== PF3D7_1422400, Nrap protein domain-containing protein in Plasmodium falciparum ==

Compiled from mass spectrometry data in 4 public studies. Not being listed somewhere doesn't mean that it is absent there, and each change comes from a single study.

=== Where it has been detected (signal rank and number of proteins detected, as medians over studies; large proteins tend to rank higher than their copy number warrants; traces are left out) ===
gametocytes — no. 1100 of 4300 (1 study)
cultured cells — no. 1300 of 3800 (2 studies, 1200 to 1400)
cultured cells (Plasmodium falciparum with Homo sapiens) — no. 1200 of 2600 (1 study)
asexual blood stage (Plasmodium falciparum with Homo sapiens) — no. 2200 of 5900 (1 study)

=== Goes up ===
GID2 knockout vs wild type [Plasmodium falciparum parasites in cultured human red blood cells, whole cell lysate]: 2-fold (n=5)